## Human iPSC-derived macrophages after 24 hours of LPS compared with unstimulated cells

Macrophages differentiated from the KOLF2 human iPSC line were treated with 100 ng/ml LPS for 24 hours and compared with untreated cells. LPS, a component of the Gram-negative bacterial outer membrane, activates Toll-like receptor 4 and is the classic priming signal for inflammasomes in macrophages; in these cells, however, the study found that nigericin alone activated NLRP3, and that caspase-4 is expressed without priming.

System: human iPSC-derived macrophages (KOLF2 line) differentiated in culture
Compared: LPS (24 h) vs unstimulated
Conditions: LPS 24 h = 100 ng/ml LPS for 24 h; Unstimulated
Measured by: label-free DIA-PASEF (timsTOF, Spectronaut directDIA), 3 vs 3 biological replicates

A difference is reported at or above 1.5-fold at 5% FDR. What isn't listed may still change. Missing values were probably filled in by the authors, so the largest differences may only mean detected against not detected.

Of 9133 proteins tested, 214 were higher and 70 lower in “LPS 24 h” than in “Unstimulated”.

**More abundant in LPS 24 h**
CXCL5 – C-X-C motif chemokine 5; 19×, 3/3 agree
IL1RN – Interleukin-1 receptor antagonist protein; 18×, 3/3 agree
CXCL8 – Interleukin-8; 14×, 3/3 agree
AQP9 – Aquaporin-9; 13×, 3/3 agree
CD274 – Programmed cell death 1 ligand 1; 13×, 3/3 agree
CCL3L1 – C-C motif chemokine 3-like 1; 12×, 3/3 agree
BTG1 – Protein BTG1; 12×, 3/3 agree
CD300E – CMRF35-like molecule 2; 12×, 3/3 agree
IL1A – Interleukin-1 alpha; 11×, 3/3 agree
ISG20 – Interferon-stimulated gene 20 kDa protein; 11×, 3/3 agree
PTGS2 – Prostaglandin G/H synthase 2; 10×, 3/3 agree
CA12 – Carbonic anhydrase 12; 9.9×, 3/3 agree
IL1B – Interleukin-1 beta; 9×, 3/3 agree
NAMPT – Nicotinamide phosphoribosyltransferase; 8.6×, 3/3 agree
CCL20 – C-C motif chemokine 20; 8.4×, 3/3 agree
CCL8 – C-C motif chemokine 8; 7.9×, 3/3 agree
ACOD1 – Cis-aconitate decarboxylase; 7.8×, 3/3 agree
IDO1 – Indoleamine 2,3-dioxygenase 1; 6.9×, 3/3 agree
FPR2 – N-formyl peptide receptor 2; 6.8×, 3/3 agree
CD80 – T-lymphocyte activation antigen CD80; 6.4×, 3/3 agree
MT2A – Metallothionein-2; 6.2×, 3/3 agree
SNX10 – Sorting nexin-10; 6×, 3/3 agree
LAMP3 – Lysosome-associated membrane glycoprotein 3; 5.9×, 3/3 agree
GBP1 – Guanylate-binding protein 1; 5.7×, 3/3 agree
ALDH1A2 – Retinal dehydrogenase 2; 5.7×, 3/3 agree
CYP27B1 – 25-hydroxyvitamin D-1 alpha hydroxylase, mitochondrial; 5.6×, 3/3 agree
CCL3 – C-C motif chemokine 3; 5.5×, 3/3 agree
GBP2 – Guanylate-binding protein 2; 5.4×, 3/3 agree
CYP1B1 – Cytochrome P450 1B1; 5.1×, 3/3 agree
SLC2A3 – Solute carrier family 2, facilitated glucose transporter member 3; 5.1×, 3/3 agree
S100A8 – Protein S100-A8; 5.1×, 3/3 agree
SRGN – Serglycin; 5×, 3/3 agree
NMES1 – Normal mucosa of esophagus-specific gene 1 protein; 4.9×, 3/3 agree
ANGPTL4 – Angiopoietin-related protein 4; 4.9×, 3/3 agree
PTGES – Prostaglandin E synthase; 4.9×, 3/3 agree
GCH1 – GTP cyclohydrolase 1; 4.7×, 3/3 agree
AK4 – Adenylate kinase 4, mitochondrial; 4.6×, 3/3 agree
CHI3L1 – Chitinase-3-like protein 1; 4.6×, 3/3 agree
IL36G – Interleukin-36 gamma; 4.3×, 3/3 agree
CKB – Creatine kinase B-type; 4.3×, 3/3 agree
MMP1 – Interstitial collagenase; 4.3×, 3/3 agree
OASL – 2'-5'-oligoadenylate synthase-like protein; 4.2×, 3/3 agree
PFKFB3 – 6-phosphofructo-2-kinase/fructose-2,6-bisphosphatase 3; 4.2×, 3/3 agree
PTGER4 – Prostaglandin E2 receptor EP4 subtype; 4.2×, 3/3 agree
S100A9 – Protein S100-A9; 4.1×, 3/3 agree
IL7R – Interleukin-7 receptor subunit alpha; 4.1×, 3/3 agree
BCL2A1 – Bcl-2-related protein A1; 3.9×, 3/3 agree
LILRA3 – Leukocyte immunoglobulin-like receptor subfamily A member 3; 3.9×, 3/3 agree
TNIP3 – TNFAIP3-interacting protein 3; 3.8×, 3/3 agree
TFRC – Transferrin receptor protein 1; 3.8×, 3/3 agree
RRAD – GTP-binding protein RAD; 3.8×, 3/3 agree
LRG1 – Leucine-rich alpha-2-glycoprotein; 3.7×, 3/3 agree
CD48 – CD48 antigen; 3.6×, 3/3 agree
HK2 – Hexokinase-2; 3.6×, 3/3 agree
CALHM6 – Calcium homeostasis modulator protein 6; 3.6×, 3/3 agree
LIMK2 – LIM domain kinase 2; 3.6×, 3/3 agree
CD38 – ADP-ribosyl cyclase/cyclic ADP-ribose hydrolase 1; 3.5×, 3/3 agree
CCL5 – C-C motif chemokine 5; 3.5×, 3/3 agree
LILRA5 – Leukocyte immunoglobulin-like receptor subfamily A member 5; 3.5×, 3/3 agree
ELOVL7 – Very long chain fatty acid elongase 7; 3.5×, 3/3 agree
TXNIP – Thioredoxin-interacting protein; 3.5×, 3/3 agree
EHD1 – EH domain-containing protein 1; 3.4×, 3/3 agree
GLUL – Glutamine synthetase; 3.4×, 3/3 agree
IFIT1 – Antiviral innate immune response effector IFIT1; 3.4×, 3/3 agree
MARCO – Macrophage receptor MARCO; 3.4×, 3/3 agree
TNFRSF1B – Tumor necrosis factor receptor superfamily member 1B; 3.4×, 3/3 agree
MT1H – Metallothionein-1H; 3.4×, 3/3 agree
MMP12 – Macrophage metalloelastase; 3.3×, 3/3 agree
ACSL1 – Long-chain-fatty-acid--CoA ligase 1; 3.2×, 3/3 agree
CLEC4E – C-type lectin domain family 4 member E; 3.2×, 3/3 agree
KYNU – Kynureninase; 3.2×, 3/3 agree
IFIT3 – Interferon-induced protein with tetratricopeptide repeats 3; 3.2×, 3/3 agree
RIGI – Antiviral innate immune response receptor RIG-I; 3.1×, 3/3 agree
SDS – L-serine dehydratase/L-threonine deaminase; 3.1×, 3/3 agree
TCAF2 – TRPM8 channel-associated factor 2; 3.1×, 3/3 agree
USP18 – Ubl carboxyl-terminal hydrolase 18; 3.1×, 3/3 agree
WDR54 – WD repeat-containing protein 54; 3×, 3/3 agree
HELZ2 – 3'-5' exoribonuclease HELZ2; 3×, 3/3 agree
PLAUR – Urokinase plasminogen activator surface receptor; 3×, 3/3 agree
STAT4 – Signal transducer and activator of transcription 4; 3×, 3/3 agree
CPM – Carboxypeptidase M; 3×, 3/3 agree
CD55 – Complement decay-accelerating factor; 2.9×, 3/3 agree
MT1F – Metallothionein-1F; 2.9×, 3/3 agree
CES1 – Liver carboxylesterase 1; 2.9×, 3/3 agree
ACSL4 – Long-chain-fatty-acid--CoA ligase 4; 2.8×, 3/3 agree
IFIT2 – Interferon-induced protein with tetratricopeptide repeats 2; 2.8×, 3/3 agree
TRAF3IP2 – E3 ubiquitin ligase TRAF3IP2; 2.8×, 3/3 agree
MX1 – Interferon-induced GTP-binding protein Mx1; 2.7×, 3/3 agree
TNFAIP2 – Tumor necrosis factor alpha-induced protein 2; 2.7×, 3/3 agree
RND3 – Rho-related GTP-binding protein RhoE; 2.7×, 3/3 agree
TRAF1 – TNF receptor-associated factor 1; 2.7×, 3/3 agree
HSD11B1 – 11-beta-hydroxysteroid dehydrogenase 1; 2.7×, 3/3 agree
ATP13A3 – Polyamine-transporting ATPase 13A3; 2.7×, 3/3 agree
GYS1 – Glycogen [starch] synthase, muscle; 2.6×, 3/3 agree
DHX58 – ATP-dependent RNA helicase DHX58; 2.6×, 3/3 agree
NFKB2 – Nuclear factor NF-kappa-B p100 subunit; 2.6×, 3/3 agree
OSCAR – Osteoclast-associated immunoglobulin-like receptor; 2.6×, 3/3 agree
SLAMF1 – Signaling lymphocytic activation molecule; 2.6×, 3/3 agree
ITGB3 – Integrin beta-3; 2.6×, 3/3 agree
RAB33A – Ras-related protein Rab-33A; 2.6×, 3/3 agree
VCAN – Versican core protein; 2.6×, 3/3 agree
ENO2 – Gamma-enolase; 2.6×, 3/3 agree
MYO1G – Unconventional myosin-Ig; 2.6×, 3/3 agree
FYN – Tyrosine-protein kinase Fyn; 2.5×, 3/3 agree
ISG15 – Ubiquitin-like protein ISG15; 2.5×, 3/3 agree
DPYSL4 – Dihydropyrimidinase-related protein 4; 2.5×, 3/3 agree
ANXA3 – Annexin A3; 2.5×, 3/3 agree
TGM2 – Protein-glutamine gamma-glutamyltransferase 2; 2.5×, 3/3 agree
PFKFB4 – 6-phosphofructo-2-kinase/fructose-2,6-bisphosphatase 4; 2.4×, 3/3 agree
TNFAIP3 – Tumor necrosis factor alpha-induced protein 3; 2.4×, 3/3 agree
CD70 – CD70 antigen; 2.4×, 3/3 agree
SLC5A3 – Sodium/myo-inositol cotransporter; 2.4×, 3/3 agree
TNF – Tumor necrosis factor; 2.4×, 3/3 agree
APOL3 – Apolipoprotein L3; 2.4×, 3/3 agree
ARL6 – ADP-ribosylation factor-like protein 6; 2.4×, 3/3 agree
CXCL2 – C-X-C motif chemokine 2; 2.3×, 3/3 agree
RHOH – Rho-related GTP-binding protein RhoH; 2.3×, 3/3 agree
ANPEP – Aminopeptidase N; 2.3×, 3/3 agree
GBP4 – Guanylate-binding protein 4; 2.3×, 3/3 agree
ZFP36L1 – mRNA decay activator protein ZFP36L1; 2.3×, 3/3 agree
STAT5A – Signal transducer and activator of transcription 5A; 2.3×, 3/3 agree
S100A3 – Protein S100-A3; 2.3×, 3/3 agree
PDE1B – Dual specificity calcium/calmodulin-dependent 3',5'-cyclic nucleotide phosphodiesterase 1B; 2.3×, 3/3 agree
S100A12 – Protein S100-A12; 2.3×, 3/3 agree
ITGB8 – Integrin beta-8; 2.2×, 3/3 agree
LAMB3 – Laminin subunit beta-3; 2.2×, 3/3 agree
WARS1 – Tryptophan--tRNA ligase, cytoplasmic; 2.2×, 3/3 agree
ALDOC – Fructose-bisphosphate aldolase C; 2.2×, 3/3 agree
IRF6 – Interferon regulatory factor 6; 2.2×, 3/3 agree
IFIH1 – Interferon-induced helicase C domain-containing protein 1; 2.1×, 3/3 agree
PPA1 – Inorganic pyrophosphatase; 2.1×, 3/3 agree
LILRB1 – Leukocyte immunoglobulin-like receptor subfamily B member 1; 2.1×, 3/3 agree
REL – Proto-oncogene c-Rel; 2.1×, 3/3 agree
MX2 – Interferon-induced GTP-binding protein Mx2; 2.1×, 3/3 agree
CLMN – Calmin; 2.1×, 3/3 agree
SLC39A8 – Metal cation symporter ZIP8; 2.1×, 3/3 agree
PIK3AP1 – Phosphoinositide 3-kinase adapter protein 1; 2.1×, 3/3 agree
ARL5B – ADP-ribosylation factor-like protein 5B; 2.1×, 3/3 agree
GRAMD1A – Protein Aster-A; 2.1×, 3/3 agree
ENTPD7 – Ectonucleoside triphosphate diphosphohydrolase 7; 2.1×, 3/3 agree
PAPSS2 – Bifunctional 3'-phosphoadenosine 5'-phosphosulfate synthase 2; 2.1×, 3/3 agree
IL3RA – Interleukin-3 receptor subunit alpha; 2.1×, 3/3 agree
PAM – Peptidyl-glycine alpha-amidating monooxygenase; 2×, 3/3 agree
TRIP10 – Cdc42-interacting protein 4; 2×, 3/3 agree
LILRB2 – Leukocyte immunoglobulin-like receptor subfamily B member 2; 2×, 3/3 agree
ADGRE1 – Adhesion G protein-coupled receptor E1; 2×, 3/3 agree
RIPK2 – Receptor-interacting serine/threonine-protein kinase 2; 2×, 3/3 agree
SLA – Src-like-adapter; 2×, 3/3 agree
DENND5A – DENN domain-containing protein 5A; 2×, 3/3 agree
PRKCH – Protein kinase C eta type; 2×, 3/3 agree
TOR1B – Torsin-1B; 2×, 3/3 agree
NDRG1 – Protein NDRG1; 2×, 3/3 agree
DCUN1D3 – DCN1-like protein 3; 2×, 3/3 agree
TAP1 – Antigen peptide transporter 1; 2×, 3/3 agree
HERC5 – E3 ISG15--protein ligase HERC5; 2×, 3/3 agree
SNTA1 – Alpha-1-syntrophin; 2×, 3/3 agree
FCGR2B – Low affinity immunoglobulin gamma Fc region receptor II-b; 2×, 3/3 agree
IFIT5 – Interferon-induced protein with tetratricopeptide repeats 5; 1.9×, 3/3 agree
ROBO1 – Roundabout homolog 1; 1.9×, 3/3 agree
CCNDBP1 – Cyclin-D1-binding protein 1; 1.9×, 3/3 agree
CASP5 – Caspase-5; 1.9×, 3/3 agree
MCL1 – Induced myeloid leukemia cell differentiation protein Mcl-1; 1.9×, 3/3 agree
RELB – Transcription factor RelB; 1.9×, 3/3 agree
PER1 – Period circadian protein homolog 1; 1.9×, 3/3 agree
SRC – Proto-oncogene tyrosine-protein kinase Src; 1.9×, 3/3 agree
MAP2K3 – Dual specificity mitogen-activated protein kinase kinase 3; 1.9×, 3/3 agree
DTX2 – Probable E3 ubiquitin-protein ligase DTX2; 1.9×, 3/3 agree
PGM1 – Phosphoglucomutase-1; 1.9×, 3/3 agree
OAS3 – 2'-5'-oligoadenylate synthase 3; 1.9×, 3/3 agree
OTUD1 – OTU domain-containing protein 1; 1.9×, 3/3 agree
THEMIS2 – Protein THEMIS2; 1.9×, 3/3 agree
ACVR1B – Activin receptor type-1B; 1.9×, 3/3 agree
TREM1 – Triggering receptor expressed on myeloid cells 1; 1.9×, 3/3 agree
AMPD3 – AMP deaminase 3; 1.9×, 3/3 agree
PTEN – Phosphatidylinositol 3,4,5-trisphosphate 3-phosphatase and dual-specificity protein phosphatase PTEN; 1.8×, 3/3 agree
NFKB1 – Nuclear factor NF-kappa-B p105 subunit; 1.8×, 3/3 agree
EHD3 – EH domain-containing protein 3; 1.8×, 3/3 agree
SLC16A10 – Monocarboxylate transporter 10; 1.8×, 3/3 agree
NOCT – Nocturnin; 1.8×, 3/3 agree
CLIC4 – Chloride intracellular channel protein 4; 1.8×, 3/3 agree
DDX60 – Probable ATP-dependent RNA helicase DDX60; 1.8×, 3/3 agree
B4GALT1 – Beta-1,4-galactosyltransferase 1; 1.8×, 3/3 agree
SAMD9 – Sterile alpha motif domain-containing protein 9; 1.8×, 3/3 agree
UBE2L6 – Ubiquitin/ISG15-conjugating enzyme E2 L6; 1.8×, 3/3 agree
GPR84 – G-protein coupled receptor 84; 1.8×, 3/3 agree
FBXO6 – F-box only protein 6; 1.8×, 3/3 agree
SEC24A – Protein transport protein Sec24A; 1.8×, 3/3 agree
UPP1 – Uridine phosphorylase 1; 1.7×, 3/3 agree
CASP4 – Caspase-4; 1.7×, 3/3 agree
FPGS – Folylpolyglutamate synthase, mitochondrial; 1.7×, 3/3 agree
PPP2R5B – Serine/threonine-protein phosphatase 2A 56 kDa regulatory subunit beta isoform; 1.7×, 3/3 agree
NECTIN2 – Nectin-2; 1.7×, 3/3 agree
STK26 – Serine/threonine-protein kinase 26; 1.7×, 3/3 agree
AIFM2 – Ferroptosis suppressor protein 1; 1.7×, 3/3 agree
BCL3 – B-cell lymphoma 3 protein; 1.7×, 3/3 agree
SIK3 – Serine/threonine-protein kinase SIK3; 1.7×, 3/3 agree
MEFV – Pyrin; 1.7×, 3/3 agree
ST3GAL2 – CMP-N-acetylneuraminate-beta-galactosamide-alpha-2,3-sialyltransferase 2; 1.7×, 3/3 agree
CD44 – CD44 antigen; 1.7×, 3/3 agree
PSTPIP2 – Proline-serine-threonine phosphatase-interacting protein 2; 1.7×, 3/3 agree
IL1RAP – Interleukin-1 receptor accessory protein; 1.7×, 3/3 agree
PTPN2 – Tyrosine-protein phosphatase non-receptor type 2; 1.7×, 3/3 agree
LDHA – L-lactate dehydrogenase A chain; 1.7×, 3/3 agree
PTPN1 – Tyrosine-protein phosphatase non-receptor type 1; 1.7×, 3/3 agree
SAMD9L – Sterile alpha motif domain-containing protein 9-like; 1.6×, 3/3 agree
NFKBIA – NF-kappa-B inhibitor alpha; 1.6×, 3/3 agree
RIN2 – Ras and Rab interactor 2; 1.6×, 3/3 agree
RNF149 – E3 ubiquitin-protein ligase RNF149; 1.6×, 3/3 agree
TRADD – Tumor necrosis factor receptor type 1-associated DEATH domain protein; 1.6×, 3/3 agree
FERMT2 – Fermitin family homolog 2; 1.6×, 3/3 agree
TDRD7 – Tudor domain-containing protein 7; 1.6×, 3/3 agree
GPCPD1 – Glycerophosphocholine phosphodiesterase GPCPD1; 1.6×, 3/3 agree
XRN1 – 5'-3' exoribonuclease 1; 1.5×, 3/3 agree
SLFN5 – Schlafen family member 5; 1.5×, 3/3 agree

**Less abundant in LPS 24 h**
NDUFA4 – Cytochrome c oxidase subunit NDUFA4; 6.2×, 3/3 agree
COQ4 – Ubiquinone biosynthesis protein COQ4 homolog, mitochondrial; 5×, 3/3 agree
TIMP3 – Metalloproteinase inhibitor 3; 4.5×, 3/3 agree
TREM2 – Triggering receptor expressed on myeloid cells 2; 4.2×, 3/3 agree
ARL4C – ADP-ribosylation factor-like protein 4C; 3.8×, 3/3 agree
SLC7A8 – Large neutral amino acids transporter small subunit 2; 3.6×, 3/3 agree
IL21R – Interleukin-21 receptor; 3.4×, 3/3 agree
CHCHD10 – Coiled-coil-helix-coiled-coil-helix domain-containing protein 10, mitochondrial; 3.3×, 3/3 agree
LY96 – Lymphocyte antigen 96; 3.3×, 3/3 agree
HAVCR2 – Hepatitis A virus cellular receptor 2; 3.3×, 3/3 agree
TINF2 – TERF1-interacting nuclear factor 2; 3.2×, 3/3 agree
SLCO2B1 – Solute carrier organic anion transporter family member 2B1; 3.2×, 3/3 agree
COLEC12 – Collectin-12; 3.1×, 3/3 agree
GAL3ST4 – Galactose-3-O-sulfotransferase 4; 3.1×, 3/3 agree
MPEG1 – Macrophage-expressed gene 1 protein; 3×, 3/3 agree
RASA4B – Ras GTPase-activating protein 4B; 3×, 3/3 agree
LILRB5 – Leukocyte immunoglobulin-like receptor subfamily B member 5; 2.9×, 3/3 agree
TRAF2 – TNF receptor-associated factor 2; 2.8×, 3/3 agree
PLD4 – 5'-3' exonuclease PLD4; 2.8×, 3/3 agree
PLXDC2 – Plexin domain-containing protein 2; 2.8×, 3/3 agree
CD163L1 – Scavenger receptor cysteine-rich type 1 protein M160; 2.7×, 3/3 agree
SLAMF8 – SLAM family member 8; 2.6×, 3/3 agree
TRUB2 – Pseudouridylate synthase TRUB2, mitochondrial; 2.6×, 3/3 agree
CD84 – SLAM family member 5; 2.5×, 3/3 agree
CHCHD2 – Coiled-coil-helix-coiled-coil-helix domain-containing protein 2; 2.5×, 3/3 agree
MAF – Transcription factor Maf; 2.5×, 3/3 agree
MEF2C – Myocyte-specific enhancer factor 2C; 2.5×, 3/3 agree
ERAL1 – GTPase Era, mitochondrial; 2.4×, 3/3 agree
RSAD1 – Radical S-adenosyl methionine domain-containing protein 1, mitochondrial; 2.4×, 3/3 agree
CENPO – Centromere protein O; 2.4×, 3/3 agree
ITGA4 – Integrin alpha-4; 2.4×, 3/3 agree
LYVE1 – Lymphatic vessel endothelial hyaluronic acid receptor 1; 2.4×, 3/3 agree
SCIMP – SLP adapter and CSK-interacting membrane protein; 2.3×, 3/3 agree
IRF8 – Interferon regulatory factor 8; 2.2×, 3/3 agree
PPDPF – Pancreatic progenitor cell differentiation and proliferation factor; 2.2×, 3/3 agree
GATC – Glutamyl-tRNA(Gln) amidotransferase subunit C, mitochondrial; 2.2×, 3/3 agree
AXL – Tyrosine-protein kinase receptor UFO; 2.2×, 3/3 agree
LST1 – Leukocyte-specific transcript 1 protein; 2.2×, 3/3 agree
PIGR – Polymeric immunoglobulin receptor; 2.2×, 3/3 agree
SFT2D2 – Vesicle transport protein SFT2B; 2.1×, 3/3 agree
TNFRSF14 – Tumor necrosis factor receptor superfamily member 14; 2.1×, 3/3 agree
CCR1 – C-C chemokine receptor type 1; 2.1×, 3/3 agree
RNASE1 – Ribonuclease pancreatic; 2.1×, 3/3 agree
ANTKMT – Adenine nucleotide translocase lysine N-methyltransferase; 2×, 3/3 agree
ANTXR1 – Anthrax toxin receptor 1; 2×, 3/3 agree
DDX28 – Probable ATP-dependent RNA helicase DDX28; 2×, 3/3 agree
IGSF6 – Immunoglobulin superfamily member 6; 2×, 3/3 agree
TGFBR1 – TGF-beta receptor type-1; 1.9×, 3/3 agree
BAD – Bcl2-associated agonist of cell death; 1.9×, 3/3 agree
ITM2B – Integral membrane protein 2B; 1.9×, 3/3 agree
BLNK – B-cell linker protein; 1.9×, 3/3 agree
SORL1 – Sortilin-related receptor; 1.8×, 3/3 agree
S1PR1 – Sphingosine 1-phosphate receptor 1; 1.8×, 3/3 agree
EEPD1 – Endonuclease/exonuclease/phosphatase family domain-containing protein 1; 1.8×, 3/3 agree
NAGPA – N-acetylglucosamine-1-phosphodiester alpha-N-acetylglucosaminidase; 1.8×, 3/3 agree
ALKBH7 – Alpha-ketoglutarate-dependent dioxygenase alkB homolog 7, mitochondrial; 1.8×, 3/3 agree
TIMM8B – Mitochondrial import inner membrane translocase subunit Tim8 B; 1.7×, 3/3 agree
ICOSLG – ICOS ligand; 1.7×, 3/3 agree
CD101 – Immunoglobulin superfamily member 2; 1.7×, 3/3 agree
EPS8 – Epidermal growth factor receptor kinase substrate 8; 1.7×, 3/3 agree
SLIRP – SRA stem-loop-interacting RNA-binding protein, mitochondrial; 1.6×, 3/3 agree
UQCC6 – Ubiquinol-cytochrome c reductase complex assembly factor 6; 1.6×, 3/3 agree
PRORP – Mitochondrial ribonuclease P catalytic subunit; 1.6×, 3/3 agree
FAM118B – Protein FAM118B; 1.6×, 3/3 agree
SLC23A2 – Solute carrier family 23 member 2; 1.6×, 3/3 agree
DUT – Deoxyuridine 5'-triphosphate nucleotidohydrolase, mitochondrial; 1.6×, 3/3 agree
FCGR1A – High affinity immunoglobulin gamma Fc receptor I; 1.6×, 3/3 agree
MRPL49 – Large ribosomal subunit protein mL49; 1.6×, 3/3 agree
CST3 – Cystatin-C; 1.5×, 3/3 agree
NOA1 – Nitric oxide-associated protein 1; 1.5×, 3/3 agree

By 24 hours the rises include CXCL5, the IL-1 receptor antagonist, aquaporin-9, PD-L1 (CD274), CD80, LAMP3 and guanylate-binding proteins alongside persisting IL-1 family cytokines. Several mitochondrial proteins fall, among them NDUFA4, COQ4, CHCHD2 and CHCHD10, consistent with the metabolic shift of activated macrophages, and homeostatic markers such as TREM2, MAF and AXL decrease. LY96, the TLR4 co-receptor MD-2, is also lower. The three replicates per condition are cultures derived from one donor's iPSC line, not from separate individuals.